# CAR 17:2

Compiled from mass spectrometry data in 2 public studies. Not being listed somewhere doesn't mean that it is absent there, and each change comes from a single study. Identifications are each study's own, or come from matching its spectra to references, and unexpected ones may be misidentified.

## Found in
• liver (Mus musculus) — 1 study
• cerebral cortex (Rattus norvegicus) — 1 study

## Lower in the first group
• liver of male C57BL/6J mice | aged (112 weeks) vs young (8 weeks) | 1.6-fold (n=5)